## SUMOylated lysines in Drosophila melanogaster ovaries: His-SUMO pull-down versus untagged control

Ovaries were hand-dissected from adult flies expressing 6xHis-tagged SUMO-TR and from wild-type iso1 flies without a tag. SUMO-TR is an engineered form of SUMO that trypsin cuts so that a Gly-Gly stub stays on the modified lysine, as it does for ubiquitin. Proteins were purified on nickel under denaturing conditions, then digested, and Gly-Gly-marked peptides were enriched with a K-GG antibody. The untagged control shows which sites, including ubiquitin sites, come through the procedure without His-SUMO.

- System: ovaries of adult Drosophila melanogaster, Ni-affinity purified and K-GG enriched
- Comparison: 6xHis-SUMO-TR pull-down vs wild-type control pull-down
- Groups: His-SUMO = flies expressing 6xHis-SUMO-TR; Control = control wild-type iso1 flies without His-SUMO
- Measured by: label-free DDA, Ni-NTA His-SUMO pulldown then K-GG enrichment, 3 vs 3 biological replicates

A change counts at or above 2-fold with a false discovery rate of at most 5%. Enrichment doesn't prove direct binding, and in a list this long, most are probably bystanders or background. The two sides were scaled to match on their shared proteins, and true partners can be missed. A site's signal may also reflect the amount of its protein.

Of 1278 SUMOylation (diGly remnant on lysine) sites tested, 322 were enriched.

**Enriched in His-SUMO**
Gene	Residue	Accession	Description	Fold
Cctgamma	K383	A4V303	T-complex protein 1 subunit gamma	1000×
snRNP-U1-70K	K393	P17133	Small ribonucleoprotein particle U1 subunit 70K, isoform C	900×
snRNP-U1-70K	K374	P17133	Small ribonucleoprotein particle U1 subunit 70K, isoform C	780×
Nop60B	K16	O44081	Nucleolar protein at 60B, isoform C	710×
mbm	K216	Q9VPM5	Protein mushroom body miniature	650×
eEF1alpha1	K439	P08736	Elongation factor 1-alpha 1	620×
CG34163	K25	M9PDA5	Uncharacterized protein, isoform B	270×
Surf6	K165	Q9VDS6	Surfeit locus protein 6 homolog	240×
RpL13	K157	P41126	60S ribosomal protein L13	190×
CtBP	K469	O46036	C-terminal-binding protein	91×
Pdp1	K137	Q24217	PAR domain protein 1-delta	44×
pzg	K730	Q9VP57	LD15904p	36×
Cbp80	K208	Q7K4N3	Cap binding protein 80, isoform B	16×
RpL27A	K98	P41092	Large ribosomal subunit protein uL15	15×
Top1	K383	P30189	Topoisomerase 1, isoform D	12×
smt3	K5	O97102	Small ubiquitin-related modifier	11×
Kr-h1	K167	P08155	Krueppel homolog 1	10×
ftz-f1	K858	P33244	Nuclear hormone receptor FTZ-F1	7.7×
Dref	K123	Q94883	DNA replication-related element factor, isoform A	7.7×
Odj	K103	Q9VEF0	LD33778p	7.6×
sim	K399	P05709	Single-minded, isoform D	6.3×
CG7987	K286	Q29R10	CG7987, isoform A	5.9×
Yp3	K63	P06607	Vitellogenin-3	5.8×
gnu	K114	Q9VUI0	CG5272 protein	5.5×
ttk	K457	A0A0B4JD39	Tramtrack, isoform H	5.4×
BicC	K369	Q24009	Bicaudal C, isoform B	5×
bin3	K880	Q7K480	Bicoid-interacting protein 3, isoform B	4.1×
qkr58E-1	K17	Q9W255	GH05812p	3.7×
Cen	K745	Q9VIK6	Centrocortin, isoform A	3.7×
CG1637-RA	K427	Q9VZ57	Purple acid phosphatase	3.6×
Uro	K208	P16163	Uricase	3.6×
Yp3	K67	P06607	Vitellogenin-3	3.5×
pita	K4	Q95RQ8	Zinc finger protein pita	2.5×
CG14688	K52	Q9VGY8	Phytanoyl-CoA dioxygenase domain containing 1	2.5×
aurA	K281	Q9VGF9	Aurora A	2.2×
Mlf	K368	Q9NKV0	Myeloid leukemia factor	2.2×

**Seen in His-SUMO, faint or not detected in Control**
Gene	Residue	Accession	Description	Replicates detected
Pfdn6	K69	Q9VW56	CG7770, isoform B	3/3
mrt	K265	Q9VB49	Martik, isoform A	3/3
lolal	K124	Q7KRI2	GEO01604p1	3/3
snRNP-U1-70K	K94	P17133	Small ribonucleoprotein particle U1 subunit 70K, isoform C	3/3
Nop10	K59	Q9V5P6	H/ACA ribonucleoprotein complex subunit 3	3/3
Surf6	K156	Q9VDS6	Surfeit locus protein 6 homolog	3/3
lwr	K49	Q7KNM2	SUMO-conjugating enzyme	3/3
CG7208	K6	Q7KSE0	CG7208, isoform B	3/3
RpS18	K106	P41094	Small ribosomal subunit protein uS13	3/3
RpL27	K116	Q9VBN5	60S ribosomal protein L27	3/3
und	K227	Q9VL89	Methionine aminopeptidase 2	3/3
RpL13A	K199	Q9VNE9	Large ribosomal subunit protein uL13	3/3
RpS25	K97	P48588	Small ribosomal subunit protein eS25	3/3
PCNA	K254	P17917	Proliferating cell nuclear antigen	3/3
Sym	K627	Q8MSU4	Symplekin	3/3
Rpn10	K126	P55035	Regulatory particle non-ATPase 10, isoform B	3/3
Ku80	K543	Q9I7M8	ATP-dependent DNA helicase II subunit 2	3/3
RpS2	K258	P31009	Ribosomal protein S2, isoform B	3/3
Saf-B	K78	Q8IMV6	Scaffold attachment factor B, isoform B	3/3
CG4951	K290	A1A708	Uncharacterized protein CG4951	3/3
Fmr1	K675	Q9NFU0	Fmr1, isoform I	3/3
RpL7A	K228	P46223	Ribosomal protein L7A, isoform E	3/3
MED7	K188	Q9GYV9	Mediator of RNA polymerase II transcription subunit 7	3/3
RpL4	K367	P09180	Large ribosomal subunit protein uL4	3/3
RpS9	K140	P55935	Small ribosomal subunit protein uS4	3/3
RpS25	K65	P48588	Small ribosomal subunit protein eS25	3/3
CG3817	K108	Q9VFE6	RRP15-like protein	3/3
Hrb27C	K390	P48809	Heterogeneous nuclear ribonucleoprotein at 27C, isoform D	3/3
CG32176	K22	Q9VVG9	Uncharacterized protein	3/3
Dmel\CG3448	K22	Q9VSZ2	RE59279p	3/3
eIF2gamma	K420	Q24208	Eukaryotic translation initiation factor 2 subunit 3	3/3
CG2982	K183	E2QD64	CG2982, isoform B	3/3
RpL7	K66	P32100	Ribosomal protein L7, isoform B	3/3
CG5872	K412	Q9VPF5	CG5872, isoform A	3/3
mip40	K168	Q7K159	LD06557p	3/3
Dmel\CG18178	K168	Q9VT38	GH03795p	3/3
Pfdn2	K83	Q9VTE5	Lethal (3) 01239, isoform B	3/3
Panx	K188	Q9W2H9	Protein panoramix	3/3
Mtr4	K74	Q9Y134	RNA helicase	3/3
RanGAP	K245	Q9VIW3	Ran GTPase activating protein, isoform C	3/3
stwl	K983	M9PI58	Stonewall, isoform B	3/3
CG1024	K448	Q9VI18	CG1024, isoform B	3/3
PolD3	K105	Q9Y118	DNA polymerase delta subunit 3	3/3
REG	K67	Q9V3P3	LD45860p	3/3
Dmel\CG4404	K179	Q9VYI4	FI04833p	3/3
CG12288	K93	Q9VJG2	RRM domain-containing protein	3/3
Dmel\CG8569	K203	Q7K264	LD16826p	3/3
RpL7A	K94	P46223	Ribosomal protein L7A, isoform E	3/3
CG7065	K702	Q7YZA2	Uncharacterized protein CG7065	3/3
anon-WO0118547.376	K93	Q9VC60	BUD13 homolog	3/3
DIP1	K75	Q8MRC7	DISCO interacting protein 1, isoform E	3/3
prod	K271	Q7JNE1	Non-histone chromosomal protein Prod	3/3
Polr1D	K102	Q9VIZ0	DNA-directed RNA polymerases I and III subunit RPAC2	3/3
His2B	K106	P02283	Histone H2B	3/3
CG7208	K189	Q7KSE0	CG7208, isoform B	3/3
RpL6	K220	Q9V9W2	Ribosomal protein L6, isoform A	3/3
CG7483	K302	Q9VHS8	Eukaryotic initiation factor 4A-III	3/3
Sobp	K66	Q95TY2	GH22790p	3/3
eIF6	K235	P56538	Eukaryotic translation initiation factor 6	3/3
Hacl	K556	Q7K3B7	2-hydroxyacyl-CoA lyase	3/3
tral	K11	M9PF14	Trailer hitch, isoform C	3/3
Aos1	K311	Q7KSM5	Activator of SUMO 1	3/3
mael	K442	Q9VNS0	Maelstrom, isoform D	3/3
Lhr	K268	Q95RV3	LD09786p	3/3
SuUR	K452	Q9VTE2	Protein suppressor of underreplication	3/3
TER94	K5	Q7KN62	Transitional endoplasmic reticulum ATPase TER94	3/3
Su(var)2-10	K490	Q8IGK3	RE73180p	3/3
Gar1	K109	Q7KVQ0	H/ACA ribonucleoprotein complex subunit 1	3/3
AspRS-m	K1052	Q9VJH2	Aspartyl-tRNA synthetase, mitochondrial, isoform A	3/3
Scm	K624	Q9VHA0	Sex comb on midleg, isoform B	3/3
SuUR	K744	Q9VTE2	Protein suppressor of underreplication	3/3
l(2)05714	K79	Q9VMX2	LD03394p	3/3
Cpsf160	K745	Q9V726	Cleavage and polyadenylation specificity factor subunit 1	3/3
Mitf	K355	H9XVQ2	Mitf, isoform D	3/3
CG10057	K431	Q9VBX4	LD36051p	3/3
RpS14b	K10	C0HKA1	GEO12513p1	3/3
mub	K16	A4V2A4	Mushroom-body expressed, isoform G	3/3
me31B	K419	P23128	ATP-dependent RNA helicase me31b	3/3
Su(var)3-7	K269	P20193	Protein suppressor of variegation 3-7	3/3
Dmel\CG11123	K314	Q7JX95	RH42110p	3/3
snama	K324	Q9XZ21	Something that sticks like glue, isoform A	3/3
Nelf-A	K453	Q86NP2	Negative elongation factor A, isoform C	3/3
smid	K5	Q9VS62	Smallminded protein	3/3
CG10057	K413	Q9VBX4	LD36051p	3/3
ade5	K249	F0JAN1	Ade5, isoform B	3/3
RpL7A	K39	P46223	Ribosomal protein L7A, isoform E	3/3
smid	K202	Q9VS62	Smallminded protein	3/3
CG6686	K636	Q9VKD8	CG6686, isoform B	3/3
Dmel\CG12325	K278	Q5U0X8	LD10780p	3/3
CG12288	K101	Q9VJG2	RRM domain-containing protein	3/3
SuUR	K513	Q9VTE2	Protein suppressor of underreplication	3/3
Top2	K1077	P15348	DNA topoisomerase 2	3/3
Ald	K156	C8VV14	Fructose-bisphosphate aldolase	3/3
mbm	K265	Q9VPM5	Protein mushroom body miniature	3/3
CCT2	K154	Q9W392	T-complex protein 1 subunit beta	3/3
Usp7	K304	Q9VYQ8	Ubiquitin-specific protease 7, isoform C	3/3
RpL28	K62	Q9VZS5	Large ribosomal subunit protein eL28	3/3
RpS18	K46	P41094	Small ribosomal subunit protein uS13	3/3
GstD1	K21	P20432	Glutathione S-transferase D1	3/3
Dmel\CG17168	K408	Q9W5Q1	RE68879p	3/3
RpS13	K34	Q03334	Small ribosomal subunit protein uS15	3/3
Rrp45	K25	Q8T4A9	Exosome complex component RRP45	3/3
RpL34a	K99	Q9VBH8	Large ribosomal subunit protein eL34	3/3
Nacalpha	K8	Q94518	Nascent polypeptide associated complex protein alpha subunit, isoform D	3/3
RpS4	K230	P41042	40S ribosomal protein S4	3/3
CG7504	K183	Q9VSE1	CG7504, isoform C	3/3
snRNP-U1-70K	K403	P17133	Small ribonucleoprotein particle U1 subunit 70K, isoform C	3/3
tral	K17	M9PF14	Trailer hitch, isoform C	3/3
CG12567	K7	A8Y4U4	Uncharacterized protein, isoform C	3/3
spn-E	K36	Q9VF26	Probable ATP-dependent RNA helicase spindle-E	3/3
eIF6	K93	P56538	Eukaryotic translation initiation factor 6	3/3
hng3	K94	M9PBH2	Hinge3, isoform B	3/3
RpS6	K23	P29327	Small ribosomal subunit protein eS6	3/3
Pglym78	K159	Q9VAN7	Phosphoglycerate mutase	3/3
CG4294	K656	A0A0B4K8A7	CG4294, isoform C	3/3
Df31	K8	O16043	Anon1A4	3/3
Nf-YA	K397	Q9VSY9	Nuclear transcription factor Y subunit	3/3
eIF-1A	K88	Q9VEA1	Eukaryotic initiation factor 1A, isoform A	3/3
Adf1	K189	P05552	Transcription factor Adf-1	3/3
CG4294	K319	A0A0B4K8A7	CG4294, isoform C	3/3
ebd1	K402	Q9W0N9	Earthbound 1	3/3
RpS7	K68	Q9VA91	Ribosomal protein S7, isoform E	3/3
CG1542	K33	Q9V9Z9	Probable rRNA-processing protein EBP2 homolog	3/3
Nop60B	K14	O44081	Nucleolar protein at 60B, isoform C	3/3
Bre1	K555	Q9VRP9	Bre1, isoform B	3/3
Irbp	K625	Q23976	ATP-dependent DNA helicase 2 subunit 1	3/3
Hpr1	K382	Q9VNI8	Hpr1	3/3
CG7824	K22	Q9VAF3	CG7824, isoform A	3/3
Dmel\CG12325	K784	Q5U0X8	LD10780p	3/3
CG7208	K116	Q7KSE0	CG7208, isoform B	3/3
Panx	K428	Q9W2H9	Protein panoramix	3/3
Pglym78	K101	Q9VAN7	Phosphoglycerate mutase	3/3
CG3817	K96	Q9VFE6	RRP15-like protein	3/3
Ravus	K167	Q9VFX8	FI14740p	3/3
Rack1	K26	O18640	Receptor of activated protein kinase C 1, isoform C	3/3
RpS18	K94	P41094	Small ribosomal subunit protein uS13	3/3
His3.3A	K57	C0HL66	Histone H3	3/3
E(Pc)	K750	A0A0B4KEK1	Enhancer of polycomb-like protein	3/3
CG9391	K159	Q7KTW5	CG9391, isoform A	3/3
CCT8	K214	Q7K3J0	T-complex protein 1 subunit theta	3/3
CG5872	K364	Q9VPF5	CG5872, isoform A	3/3
RpS17	K107	P17704	Small ribosomal subunit protein eS17	3/3
Boot	K297	A1Z7N6	Bootlegger	3/3
CG10462	K245	M9PBE3	Uncharacterized protein, isoform E	3/3
mh	K301	Q9VXU6	Maternal haploid	3/3
Scm	K574	Q9VHA0	Sex comb on midleg, isoform B	3/3
CG5872	K394	Q9VPF5	CG5872, isoform A	3/3
mael	K456	Q9VNS0	Maelstrom, isoform D	3/3
RecQ5	K705	Q9V433	DNA helicase RECQE	3/3
pch2	K414	Q8SX76	LD24646p	3/3
CG42360	K221	Q9W135	RNase NYN domain-containing protein	3/3
Hsp83	K190	P02828	Heat shock protein 83, isoform B	3/3
Yp3	K151	P06607	Vitellogenin-3	3/3
RpL7A	K80	P46223	Ribosomal protein L7A, isoform E	3/3
dUTPase	K12	Q8IPB1	Deoxyuridine triphosphatase, isoform B	3/3
Dmel\CG10907	K247	Q9VTN7	Spliceosome-associated protein CWC27 homolog	3/3
CG7208	K200	Q7KSE0	CG7208, isoform B	3/3
br	K632	D8FT05	Broad, isoform O	3/3
Nlp	K68	Q27415	Nucleoplasmin-like protein	3/3
ebd1	K396	Q9W0N9	Earthbound 1	3/3
Su(var)2-10	K470	Q8IGK3	RE73180p	3/3
Dmel\CG14442	K473	Q7YU88	SD08871p	3/3
l(3)72Dn	K344	Q9VUZ6	FI05332p	3/3
Hcf	K493	Q9V4C8	Host cell factor	3/3
Su(var)3-7	K699	P20193	Protein suppressor of variegation 3-7	3/3
CG4294	K785	A0A0B4K8A7	CG4294, isoform C	3/3
apt	K182	Q8MLR4	Apontic, isoform E	3/3
swm	K139	Q9VIV2	Zinc finger protein swm	3/3
RpL14	K87	P55841	Large ribosomal subunit protein eL14	3/3
retn	K602	Q24573	Retained, isoform D	3/3
Asun	K683	Q9VEX5	Protein asunder	3/3
piwi	K171	Q9VKM1	P-element induced wimpy testis, isoform B	3/3
nbs	K720	M9NF67	Nibrin	3/3
fabp	K77	Q8INK2	Fatty acid bindin protein, isoform A	3/3
RpS23	K48	Q8T3U2	Small ribosomal subunit protein uS12	3/3
Panx	K156	Q9W2H9	Protein panoramix	3/3
RpL24-like	K125	Q9VGN9	Probable ribosome biogenesis protein RLP24	3/3
ZAP3	K677	Q9W2Y5	ZAP3, isoform C	3/3
Chc	K1035	P29742	Clathrin heavy chain	3/3
CG4078	K894	M9PGH6	Regulator of telomere elongation helicase 1 homolog	3/3
rept	K6	Q9V3K3	RuvB-like helicase	3/3
RpL7A	K53	P46223	Ribosomal protein L7A, isoform E	3/3
nsl1	K479	E1JIM1	Non-specific lethal 1, isoform J	3/3
larp	K1386	Q9VAW5	La related protein, isoform G	3/3
smid	K178	Q9VS62	Smallminded, isoform A	3/3
mael	K389	Q9VNS0	Maelstrom, isoform D	3/3
EloC	K37	Q7JWD6	Elongin C, isoform A	3/3
CG32176	K185	Q9VVG9	Uncharacterized protein	3/3
pAbp	K554	P21187	Polyadenylate-binding protein	3/3
ATbp	K380	Q86P48	AT-rich binding protein	3/3
Dmel\CG10979	K652	Q9VNI5	LD10772p	3/3
RpS9	K94	P55935	Small ribosomal subunit protein uS4	3/3
ADD1	K1079	A1Z8R2	ADD domain-containing protein 1, isoform A	3/3
CG10057	K949	Q9VBX4	LD36051p	3/3
CG30403	K301	Q8MLV3	MADF domain-containing protein	3/3
udd	K129	A1Z7A5	GEO04452p1	3/3
Cpsf160	K739	Q9V726	Cleavage and polyadenylation specificity factor subunit 1	3/3
CG1529	K93	B7Z152	CG1529, isoform C	3/3
Taf2	K1066	Q24325	Transcription initiation factor TFIID subunit 2	3/3
Khc	K220	P17210	Kinesin heavy chain	3/3
RpL23	K75	P48159	Large ribosomal subunit protein uL14	3/3
thoc7	K168	Q8IRJ8	THO complex protein 7	3/3
Jafrac1	K88	X2JF59	Thioredoxin peroxidase 1, isoform C	3/3
Mtr4	K630	Q9Y134	RNA helicase	3/3
sqd	K88	Q08473	Squid, isoform E	3/3
CG10057	K982	Q9VBX4	LD36051p	3/3
PolD3	K147	Q9Y118	DNA polymerase delta subunit 3	3/3
RpS3A	K34	P55830	Small ribosomal subunit protein eS1	3/3
Pus7	K164	Q9VSK9	Pseudouridylate synthase 7 homolog	3/3
RpL30	K44	Q9VJ19	Large ribosomal subunit protein eL30	3/3
Su(z)2	K337	P25172	Suppressor 2 of zeste h29	3/3
Nacalpha	K100	Q94518	Nascent polypeptide associated complex protein alpha subunit, isoform D	3/3
RpL27	K122	Q9VBN5	60S ribosomal protein L27	3/3
HP1c	K3	Q9VCU6	Heterochromatin protein 1c	3/3
RpS15	K68	Q7JZW2	40S ribosomal protein S15	3/3
Zcchc7	K1043	Q9VVA9	Zinc finger CCHC domain-containing protein 7	3/3
stil	K206	P92189	Protein stand still	3/3
RpS9	K70	P55935	Small ribosomal subunit protein uS4	3/3
DIP1	K6	Q9TW12	DISCO interacting protein 1, isoform H	3/3
Ku80	K490	Q9I7M8	ATP-dependent DNA helicase II subunit 2	3/3
Nop60B	K41	O44081	Nucleolar protein at 60B, isoform C	3/3
RpL35	K25	Q9W499	Large ribosomal subunit protein uL29	3/3
CG6686	K599	Q9VKD8	CG6686, isoform B	3/3
RpL23	K113	P48159	Large ribosomal subunit protein uL14	3/3
Atg4a	K133	M9PBM3	Autophagy-related 4a, isoform B	3/3
CG4294	K633	A0A0B4K8A7	CG4294, isoform C	3/3
Hnf4	K697	P49866	Hepatocyte nuclear factor 4, isoform F	3/3
Cyp4g1	K302	Q9V3S0	Cytochrome P450 4g1	3/3
CG43736	K108	M9PGK3	Uncharacterized protein, isoform I	3/3
RpL14	K83	P55841	Large ribosomal subunit protein eL14	3/3
Unr	K526	B7Z0E2	RNA-binding protein Unr	3/3
ftz-f1	K624	P33244	Nuclear hormone receptor FTZ-F1	3/3
Yp3	K364	P06607	Vitellogenin-3	3/3
Dp	K93	Q24318	Transcription factor Dp	3/3
chn	K843	Q7YU81	Protein charlatan	3/3
zfh1	K578	P28166	Zinc finger protein 1	3/3
Hsp83	K428	P02828	Heat shock protein 83, isoform B	3/3
RpL7	K21	P32100	Ribosomal protein L7, isoform B	3/3
RpL27	K94	Q9VBN5	60S ribosomal protein L27	3/3
CG4294	K326	A0A0B4K8A7	CG4294, isoform C	3/3
Mcm3	K52	Q9XYU1	DNA helicase	3/3
CG30403	K23	Q8MLV3	MADF domain-containing protein	3/3
Rbm13	K139	Q9W3B2	Protein MAK16 homolog	3/3
Hr78	K11	Q24142	Nuclear hormone receptor HR78	3/3
Ice1	K348	Q9W1R4	Little elongation complex subunit 1	3/3
BEST:GH11240	K253	Q9VC18	Bifunctional purine biosynthesis protein ATIC	3/3
tsu	K125	Q9V535	RNA-binding protein 8A	3/3
CG7208	K38	Q7KSE0	CG7208, isoform B	3/3
Cct5	K181	A1Z8U4	T-complex chaperonin 5, isoform B	3/3
Dmel\CG12301	K408	Q9VUR2	LD31322p	3/3
lwr	K59	Q7KNM2	SUMO-conjugating enzyme	3/3
cic	K815	Q9U1H0	Capicua, isoform D	3/3
Df31	K162	O16043	Anon1A4	3/3
dod	K98	P54353	Putative peptidyl-prolyl cis-trans isomerase dodo	3/3
ct	K1919	P10180	Homeobox protein cut-like	3/3
CG10254	K333	A0A0B4KHY8	Uncharacterized protein, isoform C	3/3
CG3919	K197	M9PF86	CG3919, isoform C	3/3
MED6	K234	Q8MSX2	Mediator of RNA polymerase II transcription subunit 6	3/3
RpL7	K59	P32100	Ribosomal protein L7, isoform B	3/3
CG4294	K104	A0A0B4K8A7	CG4294, isoform C	3/3
RpL4	K271	P09180	Large ribosomal subunit protein uL4	3/3
eEF1delta	K2	Q9VL18	Probable elongation factor 1-delta	3/3
CG7065	K269	Q7YZA2	Uncharacterized protein CG7065	3/3
CG34325	K70	X2JFG6	Uncharacterized protein, isoform C	3/3
jnj	K313	Q9VCB8	Java no jive	3/3
Dmel\CG33217	K549	Q8MS38	RE15216p	3/3
Tgi	K82	Q8IQJ9	RE45537p	3/3
SmE	K11	Q9VLV5	Probable small nuclear ribonucleoprotein E	3/3
Map60	K169	Q7K180	LD02709p	3/3
peb	K882	Q9W4J1	Pebbled, isoform A	3/3
hang	K240	Q9VXG1	Zinc finger protein hangover	3/3
MESR4	K157	A0A0B4LGV3	Misexpression suppressor of ras 4, isoform D	3/3
me31B	K5	P23128	ATP-dependent RNA helicase me31b	3/3
RpL6	K211	Q9V9W2	Ribosomal protein L6, isoform A	3/3
Nelf-A	K436	Q86NP2	Negative elongation factor A, isoform C	3/3
CG17233	K383	M9NEF4	Uncharacterized protein, isoform G	3/3
eEF1delta	K178	Q9VL18	Probable elongation factor 1-delta	3/3
H	K255	Q02308	Protein hairless	3/3
RpL11	K43	P46222	Ribosomal protein L11, isoform B	3/3
jigr1	K200	Q9VBP5	Jing interacting gene regulatory 1, isoform A	3/3
Dp1	K425	Q7KN75	Dodeca-satellite-binding protein 1, isoform A	3/3
prod	K123	Q7JNE1	Non-histone chromosomal protein Prod	3/3
Hsp83	K67	P02828	Heat shock protein 83, isoform B	3/3
Tgi	K325	Q8IQJ9	RE45537p	3/3
tral	K431	M9PF14	Trailer hitch, isoform C	3/3
Rcc1	K511	P25171	Regulator of chromosome condensation	3/3

Sites on SUMO itself (K5, a site used in SUMO chain formation) and on the SUMO-conjugating enzyme Lesswright are enriched with the tag. Many enriched sites lie on transcription and chromatin regulators such as Kr-h1, FTZ-F1, Tramtrack, Dref, Pita, Lola-like and CtBP, and several on U1 snRNP 70K. Ribosomal and nucleolar proteins also appear, including sites found only with the tag.